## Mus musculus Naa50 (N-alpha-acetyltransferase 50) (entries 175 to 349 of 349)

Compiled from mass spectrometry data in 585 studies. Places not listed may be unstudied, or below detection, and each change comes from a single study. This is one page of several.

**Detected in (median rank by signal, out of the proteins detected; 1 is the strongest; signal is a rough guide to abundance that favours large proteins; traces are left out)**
spinal cord stem cell cultures	no. 1900 of 4900 (1 study)
spleen B cells	no. 2100 of 5900 (2 studies, 2000 to 2200)
soleus muscle	no. 1900 of 4800 (5 studies, 1100 to 2000)
cortico-hippocampal neurons	no. 1700 of 3800 (1 study)
MH22a cells	no. 2200 of 6300 (1 study)
reprogrammed hepatocytes	no. 1700 of 3800 (1 study)
striatum	no. 2200 of 6500 (5 studies, 890 to 4100)
naive CD4+ T cells	no. 1500 of 3100 (1 study)
quadriceps muscle	no. 1600 of 3100 (3 studies, 1300 to 1800)
colon epithelium (Mus musculus with Citrobacter rodentium)	no. 2200 of 6300 (1 study)
intestinal organoids	no. 2000 of 5300 (2 studies, 1600 to 2500)
bone marrow-derived dendritic cells	no. 1500 of 2900 (2 studies, 1300 to 1800)
liver	no. 2000 of 5200 (65 studies, middle half 1700 to 2300)
testis	no. 2300 of 6600 (6 studies, 1800 to 2700)
microglia	no. 2100 of 5600 (10 studies, middle half 1900 to 2500)
back skin	no. 1700 of 3600 (1 study)
synovial fluid cells	no. 1600 of 3100 (1 study)
peritoneal exudate cells	no. 2000 of 4700 (1 study)
hepatoma cells	no. 2700 of 8600 (1 study)
NCU10K cells	no. 1800 of 3600 (1 study)
B cells	no. 2300 of 6000 (3 studies, 1800 to 2400)
tibialis anterior muscle	no. 1500 of 2400 (2 studies, 1100 to 1800)
cerebellum	no. 2400 of 6300 (6 studies, 840 to 3700)
round spermatids	no. 2400 of 6100 (2 studies, 2000 to 2800)
kidney glomerulus	no. 2900 of 8800 (1 study)
rectus femoris muscle	no. 1600 of 2700 (1 study)
jejunum	no. 2300 of 5400 (3 studies, 1100 to 2800)
saliva	no. 1600 of 2700 (1 study)
brown adipose tissue	no. 2100 of 4700 (7 studies, 770 to 2600)
bone marrow neutrophils	no. 1900 of 3800 (2 studies, 1600 to 2300)
epididymal white adipose tissue	no. 2300 of 5500 (4 studies, 1500 to 2900)
glomerulus	no. 2300 of 5100 (4 studies, 1000 to 3000)
kidney tubules	no. 2500 of 6100 (2 studies, 2300 to 2700)
colon	no. 2100 of 4400 (8 studies, middle half 1900 to 2300)
pancreas	no. 2800 of 7400 (2 studies, 2200 to 3400)
stomach	no. 2800 of 7700 (3 studies, 2100 to 3200)
bEnd.3 cells	no. 2400 of 5300 (2 studies, 2100 to 2600)
submandibular gland	no. 2000 of 3900 (1 study)
left atrium	no. 2400 of 5300 (2 studies, 2100 to 2700)
aorta	no. 2200 of 4400 (3 studies, 1900 to 2500)
C2C12 myotubes	no. 2400 of 5400 (2 studies, 1900 to 2900)
muscle	no. 2000 of 3500 (2 studies, 1800 to 2100)
thoracic aorta	no. 2900 of 7900 (1 study)
heart left ventricle	no. 2200 of 4600 (4 studies, 1500 to 2900)
bone marrow-derived dendritic cells (Mus musculus with Murine coronavirus)	no. 1700 of 2600 (1 study)
hippocampal neurons	no. 2800 of 7300 (2 studies, 1500 to 4200)
cultured hippocampal neurons	no. 2200 of 4400 (1 study)
right atrium	no. 2500 of 5500 (2 studies, 2200 to 2800)
kidney	no. 2600 of 5900 (16 studies, middle half 2400 to 3100)
blood plasma	no. 1700 of 2400 (1 study)
skin	no. 1800 of 2700 (3 studies, 1300 to 2400)
calvarial osteoblasts	no. 2400 of 4800 (1 study)
forebrain	no. 3000 of 7600 (1 study)
fetal liver HSPCs	no. 2100 of 3800 (1 study)
right ventricle	no. 2400 of 4900 (3 studies, 2300 to 2900)
adipose tissue	no. 2800 of 6500 (1 study)
blood myeloid cells	no. 2700 of 6000 (1 study)
gonadal adipose tissue	no. 2800 of 6400 (1 study)
skin fibroblasts	no. 2600 of 5400 (1 study)
blood basophils	no. 2200 of 3700 (1 study)
calvaria	no. 2400 of 4600 (1 study)
glomerular endothelial cells	no. 2300 of 4000 (1 study)
glomeruli	no. 3500 of 9700 (1 study)
prefrontal cortex	no. 2700 of 5600 (4 studies, 2100 to 3600)
small intestine epithelium	no. 2300 of 4200 (2 studies, 1400 to 3300)
forearm bone	no. 2900 of 6400 (1 study)
sciatic nerve	no. 3000 of 6700 (4 studies, 1300 to 3600)
lung	no. 2900 of 6300 (15 studies, middle half 2300 to 3500)
sublingual gland	no. 2300 of 3900 (1 study)
brain	no. 2800 of 6000 (26 studies, middle half 2600 to 3500)
hippocampal CA pyramidal cell layer	no. 2300 of 3800 (1 study)
peritoneal mast cells	no. 2500 of 4700 (1 study)
ileum	no. 2900 of 6100 (1 study)
cardiomyocytes	no. 2800 of 5800 (2 studies, 1800 to 3800)
heart	no. 2500 of 4500 (17 studies, middle half 2000 to 2700)
dentate gyrus granule cell layer	no. 2300 of 3700 (1 study)
intestinal epithelial cells	no. 3200 of 7300 (1 study)
mesangial cells	no. 2200 of 3500 (1 study)
cerebral cortex	no. 2900 of 5800 (10 studies, middle half 2000 to 3200)
naive CD8+ T cells	no. 2600 of 4700 (2 studies, 2300 to 2900)
pelvis	no. 3000 of 6100 (1 study)
alveolar type 2 cells	no. 2300 of 3700 (1 study)
brain endothelial cells	no. 2800 of 5500 (3 studies, 1800 to 3500)
left ventricle	no. 2700 of 4900 (4 studies, 2200 to 2900)
neural retina	no. 3000 of 6200 (2 studies, 2300 to 3800)
distal colon	no. 3000 of 6000 (1 study)
nucleus accumbens	no. 2800 of 5400 (1 study)
granulosa cells	no. 2200 of 3200 (1 study)
intestine	no. 3100 of 6200 (2 studies, 2600 to 3600)
proximal colon	no. 3000 of 5900 (1 study)
cecum	no. 2500 of 4200 (1 study)
brainstem	no. 2800 of 5000 (2 studies, 2300 to 3200)
induced regulatory T cells	no. 2500 of 3800 (1 study)
hepatocytes	no. 3400 of 7100 (2 studies, 2700 to 4100)
podocytes	no. 3000 of 5500 (2 studies, 1900 to 4100)
retina	no. 3100 of 5900 (6 studies, 1500 to 4100)
femur	no. 3200 of 6200 (1 study)
hippocampus	no. 3000 of 5300 (23 studies, middle half 2300 to 3600)
liver-recruited macrophages	no. 2800 of 4600 (1 study)
subcutaneous white adipose tissue	no. 3200 of 6100 (3 studies, 2900 to 3400)
hypothalamus	no. 3300 of 6300 (5 studies, 1500 to 3500)
cortical GFP-negative cells	no. 2900 of 4700 (1 study)
gastric epithelial cells	no. 2800 of 4400 (1 study)
corpus callosum	no. 2900 of 4500 (1 study)
mast cells	no. 4300 of 6600 (1 study)
thalamus	no. 5000 of 8800 (1 study)
mammary xenograft tumor (Homo sapiens with Mus musculus)	no. 4800 of 8100 (1 study)

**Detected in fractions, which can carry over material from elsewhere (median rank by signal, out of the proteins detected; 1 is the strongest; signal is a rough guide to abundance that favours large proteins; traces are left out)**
J774 macrophages, light membranes	no. 410 of 3100 (1 study)
C2C12 cells, cytoplasm	no. 740 of 6900 (1 study)
mesothelial cells, cytosol	no. 570 of 4200 (1 study)
MH-S cells, extracellular vesicles	no. 620 of 4300 (1 study)
stem cells, chromatin	no. 700 of 4300 (1 study)
embryonic stem cells, cytosol	no. 760 of 3300 (1 study)
embryonic stem cells, nucleus	no. 1000 of 5400 (2 studies, 860 to 1200)
mesothelial cells, membranes	no. 1100 of 6000 (1 study)
bone marrow, cytoplasm	no. 1300 of 7300 (1 study)
cancer-associated fibroblasts, culture medium	no. 890 of 3400 (1 study)
brain microvessels, microvascular fragments	no. 1500 of 9100 (1 study)
small intestinal epithelial cells, cytosol	no. 1200 of 4900 (1 study)
hippocampus, cytosol	no. 2100 of 7800 (1 study)
embryonic stem cells, chromatin	no. 2100 of 7900 (1 study)
kidney, nuclear extract	no. 2000 of 7200 (1 study)
liver, cytoplasm	no. 2000 of 6600 (1 study)
cerebral cortex, cytosol	no. 2200 of 8200 (1 study)
bone marrow, membranes	no. 2400 of 8900 (1 study)

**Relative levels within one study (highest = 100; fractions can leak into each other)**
thymus 100, spleen 49, lung 18
skeletal muscle 100, muscle-tendon junction 83, tendon 15
BV-2 cells 100, cultured microglia 81, microglia 28
skeletal muscle 100, bone marrow 99, small intestine 90, stomach 80, down to brain 48
paw skin 100, dorsal root ganglion 51, dorsal spinal cord 40, sciatic nerve 20
fractions of neural stem cells: cytosol 100, whole 52, nucleus 14
fractions of 4T1 cells: large extracellular vesicles 100, small extracellular vesicles 67, blebbisomes 62, 2800 g pellet 54, down to motile vesicles 18

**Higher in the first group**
LPS + IL-4 stimulation vs naive, in primary B cells from mouse lymph nodes, activated in culture: 3.6× (n=3)
activated vs naive, in primary B cells from mouse lymph nodes: 2.9× (n=3)
LPS and IL-4 (24 h) vs naive, in CD19+ B cells sorted from lymph nodes of adult C57BL/6 mice: 2.6× (n=3)
anti-CD40 (40 h) vs naive, in B cells purified from lymph nodes of adult C57BL/6 mice: 1.8× (n=3)
anti-CD40 + IL-4 (40 h) vs naive, in B cells purified from lymph nodes of adult C57BL/6 mice: 1.8× (n=3)
anti-IgM (40 h) vs naive, in B cells purified from lymph nodes of adult C57BL/6 mice: 3× (n=3)
anti-IgM + anti-CD40 (40 h) vs naive, in B cells purified from lymph nodes of adult C57BL/6 mice: 3.2× (n=3); this study has 2 more such comparisons
24 h anti-CD3/CD28 activation vs resting, wild type, in naive CD4 T cells sorted from lymph nodes of mice: 2.9× (n=3)
CD3/CD28 activation for 48 h vs non-stimulated, empty vector, in primary CD4+ T cells from mice transduced with an empty vector: 1.6× (n=4)
CD3/CD28 stimulation for 48 h vs not stimulated, Foxk1 knockout, in CD8+ T cells from wild-type mice: 2.6× (n=4)
wild-type C. rodentium-attached cells (6 dpi) vs uninfected, in EpCAM+ colonic epithelial cells sorted from distal colon of C57BL/6 mice: 1.3× (n=3)
C. rodentium-attached vs non-attached cells, wild-type infection at 6 dpi, in EpCAM+ colonic epithelial cells sorted from distal colon of C57BL/6 mice: 1.8× (n=3)
C. rodentium-attached vs non-attached cells, CRM12 infection at 6 dpi, in EpCAM+ colonic epithelial cells sorted from distal colon of C57BL/6 mice: 1.6× (n=3)
day 3 vs day 0 of reprogramming, CYLD-deficient, in mouse embryonic fibroblasts and early iPSC colonies during reprogramming with Yamanaka factors: 1.8× (n=3)
heterozygous Chchd10 mutant knock-in vs wild type, in heart tissue of mice: 1.4× (n=4)
LPS (24 h) vs untreated, in MARCKS knockout cells, in immortalized mouse macrophages with CRISPR MARCKS knockout: 1.5× (n=3)
4F mini-oocytes (day 21) vs in vivo fully grown oocytes, in oocyte-like cells (mini-oocytes) induced in culture from mouse embryonic stem cells vs fully grown oocytes collected from ovaries of mice: 2.8× (n=3)
8F mini-oocytes (day 21) vs in vivo fully grown oocytes, in oocyte-like cells (mini-oocytes) induced in culture from mouse embryonic stem cells vs fully grown oocytes collected from ovaries of mice: 2.1× (n=3)
24 h activation with anti-CD3/CD28 vs resting, young mice, in naive CD4+ T cells purified from spleens of mice: 2.1× (n=3)
postnatal day 5 vs day 2, in oocytes isolated from mouse ovaries: 2.9× (n=6)
5% protein vs 20% protein diet, both high-carbohydrate, wild type, in white adipose tissue of mice: 1.5× (n=4)

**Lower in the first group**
MYCi361 vs untreated, both activated, in primary B cells from mouse lymph nodes: 1.5× (n=3)
blastocyst vs full-grown oocyte, in blastocysts from C57BL/6J female x PWK/PhJ male mice, cultured in vitro from 8-cell embryos vs full-grown oocytes of C57BL/6J female mice: 1.6× (n=2)
CYLD-deficient vs wild-type, day 3 of reprogramming, in mouse embryonic fibroblasts and early iPSC colonies during reprogramming with Yamanaka factors: 2.1× (n=3)
CYLD-deficient vs wild-type, day 4 of reprogramming, in mouse embryonic fibroblasts and early iPSC colonies during reprogramming with Yamanaka factors: 1.9× (n=3)
day 4 neutrophils vs day 0 progenitors, control cells, in neutrophils differentiated from mouse Hoxb8 cells for 4 days vs mouse Hoxb8 cell-derived progenitors, before differentiation: 3.3× (n=3)
old vs young, in back skin of mice: 1.3× (n=4)

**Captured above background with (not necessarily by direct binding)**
AP-2α pull-down vs control IgG, in anti-AP-2α pull-downs from embryonic mouse telencephalon (cortex) lysates vs anti-IgG pull-downs from embryonic mouse telencephalon (cortex) lysates: quantified only in AP-2α pull-down (n=5)
mTurbo-RBM7 (10 min biotin) vs untagged cells (10 min biotin), in streptavidin pull-downs from mouse embryonic stem cells: 2.5× (n=3)

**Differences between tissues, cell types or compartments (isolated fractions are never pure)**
MoVes vs small EVs, in extracellular vesicles from mouse 4T1 breast cancer cells: 3.2× lower (n=3)
MoVes vs large EVs, in extracellular vesicles from mouse 4T1 breast cancer cells: 6.2× lower (n=3)
GFP-positive interneurons vs GFP-negative cells, both sham, in Mus musculus: 2.5× higher (n=6)
liver vs brain, in Mus musculus: 1.7× higher (n=2)
lung vs liver, ZT10, in Mus musculus nuclear extract: 1.8× lower (n=3)
nucleus vs whole cell input, in mouse neural stem cells: 3.7× lower (n=4)
nucleus vs cytosol, in mouse neural stem cells: 7× lower (n=4)
TIS vs parental cell lysate, in Mus musculus T-cell blasts: 5.7× lower (n=3)
exosomes vs parental cell lysate, in Mus musculus T-cell blasts: 13× lower (n=3)
TIS vs parental cell lysate, in Mus musculus T-cell blasts: 14× lower (n=3)
exosomes vs parental cell lysate, in Mus musculus T-cell blasts: 2.4× lower (n=3)
tendon vs central muscle, in soleus muscle of mice, dissected into parts: 6.4× lower (n=4)
tendon vs muscle-tendon junction, in soleus muscle of mice, dissected into parts: 5.9× lower (n=4)
thymus vs spleen, in Mus musculus: 1.8× higher (n=3)